Drosophila melanogaster Cyt-b5 (Cytochrome b5)

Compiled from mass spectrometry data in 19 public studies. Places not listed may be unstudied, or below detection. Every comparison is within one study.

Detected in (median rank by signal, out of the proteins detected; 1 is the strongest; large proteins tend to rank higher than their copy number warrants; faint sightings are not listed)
- larva [rank 150 of 5100 (2 studies, 130 to 170)]
- male accessory gland [rank 250 of 1500 (1 study)]
- prepupa [rank 650 of 6900 (1 study)]
- head [rank 730 of 4600 (4 studies, 520 to 1200)]
- whole body [rank 620 of 3100 (3 studies, 380 to 760)]
- flight muscle [rank 560 of 2200 (1 study)]
- midgut [rank 460 of 1400 (3 studies, 420 to 900)]
- female reproductive tract [rank 610 of 1700 (1 study)]
- testis [rank 1300 of 5700 (1 study)]
- S2R+ cells [rank 1300 of 4200 (1 study)]
- embryo [rank 960 of 1600 (1 study)]

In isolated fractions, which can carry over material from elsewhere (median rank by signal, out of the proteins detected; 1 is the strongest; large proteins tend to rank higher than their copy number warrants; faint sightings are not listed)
- L2-4 cells, membranes [rank 130 of 3900 (1 study)]
- S2 cells, lipid droplets [rank 230 of 4100 (1 study)]
- L2-4 cells, final pellet [rank 260 of 3300 (1 study)]
- Kc167 cells, nucleus [rank 320 of 3600 (1 study)]
- L2-4 cells, soluble nuclear extract [rank 360 of 3800 (1 study)]
- L2-4 cells, cytoplasm [rank 620 of 3300 (1 study)]
- L2-4 cells, chromatin [rank 670 of 3400 (1 study)]

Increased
- heterozygous dilp1 mutation vs mtDNA mutator alone [whole third instar Drosophila melanogaster larvae]: 1.6x (n=4)
- Fl(2)d knockdown vs lacZ control knockdown [Drosophila S2R+ cells]: 1.6x (n=4)